## PEX14 – Peroxisomal membrane protein PEX14, Saccharomyces cerevisiae

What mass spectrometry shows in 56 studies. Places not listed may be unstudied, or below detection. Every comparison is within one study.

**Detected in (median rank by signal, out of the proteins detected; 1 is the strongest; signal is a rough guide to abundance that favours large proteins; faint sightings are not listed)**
meiotic cells; #1200 of 2600 (1 study)
colonies; #1200 of 2500 (1 study)
cultured cells; #1800 of 3700 (47 studies, middle half 1500 to 2100)

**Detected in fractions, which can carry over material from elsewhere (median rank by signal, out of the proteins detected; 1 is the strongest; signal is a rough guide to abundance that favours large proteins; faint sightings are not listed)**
cultured cells, ER membranes, Rtn1 immunoisolation; #120 of 2300 (1 study)
cultured cells, ER membranes, Elo3 immunoisolation; #160 of 2100 (1 study)
cultured cells, carbonate-washed membranes; #310 of 2900 (1 study)
cultured cells, vacuolar membrane; #420 of 2600 (1 study)
cultured cells, mitochondria; #710 of 2800 (1 study)
cultured cells, crude membranes; #920 of 3500 (1 study)

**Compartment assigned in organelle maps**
peroxisome; yeast cells
endoplasmic reticulum (UniProt gives peroxisome); yeast cells

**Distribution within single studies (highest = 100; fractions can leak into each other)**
fractions of cultured cells: carbonate-washed membranes 100, ER membranes, Rtn1 immunoisolation 66, crude membranes 38, whole 15
fractions of cultured cells: 1,000 g pellet 100, 12,000 g pellet 95, 3,000 g pellet 80, 6,000 g pellet 66, down to 78,000 g pellet 3

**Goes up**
Saccharomyces cerevisiae chemostat cultures at dilution rate 0.2 per hour; nitrogen limitation (C/N 30) vs carbon limitation: 1.5× (n=2)
Saccharomyces cerevisiae chemostat cultures at dilution rate 0.2 per hour; nitrogen limitation (C/N 50) vs carbon limitation: 1.8× (n=2)

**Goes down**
Saccharomyces cerevisiae cells; 42 °C for 60 min vs 25 °C, Hsf1-depleted Msn2/4-deleted cells: 3× (n=3)
Saccharomyces cerevisiae BY4741 rrp6 deletion cells vs Saccharomyces cerevisiae BY4741 wild-type cells; rrp6 deletion vs wild type, both naive: 4.1× (n=4)
clarified lysate of Saccharomyces cerevisiae BY4742 cells from log-phase culture; desiccated and rehydrated soluble fraction vs total lysate: 2.5× (n=3)

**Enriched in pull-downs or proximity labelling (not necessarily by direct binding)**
streptavidin pull-downs from Saccharomyces cerevisiae cells overexpressing Pex3 under the TEF1 promoter, grown in YPAD with biotin; Pex3-TurboID pull-down vs control without TurboID, both with 100 µM biotin for 3 h: quantified only in Pex3-TurboID (n=3)

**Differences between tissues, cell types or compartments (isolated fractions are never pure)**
Saccharomyces cerevisiae cells expressing Elo3 bait grown in SCD complete medium; Elo3-isolated ER membranes vs whole cell lysate: 10× higher (n=3)
Saccharomyces cerevisiae cells expressing Rtn1 bait grown in SCD complete medium; Rtn1-isolated ER membranes vs whole cell lysate: 14× higher (n=3)

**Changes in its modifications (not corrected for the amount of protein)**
S254 phosphorylation (P53112): Saccharomyces cerevisiae wild-type cells grown in synthetic dextrose complete medium; nitrogen starvation vs exponential growth, wild type: 1.7× higher (n=6)